**Felis catus PRRC1 Non-canonical purine NTP phosphatase/PRRC1 domain-containing protein**

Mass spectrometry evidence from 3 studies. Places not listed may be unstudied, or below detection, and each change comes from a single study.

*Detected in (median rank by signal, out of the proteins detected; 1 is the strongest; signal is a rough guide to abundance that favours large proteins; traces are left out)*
blood serum  no. 290 of 1600 (1 study)
oocytes  no. 1800 of 3200 (1 study)
renal cortex  no. 1700 of 2600 (1 study)
renal medulla  no. 1700 of 2400 (1 study)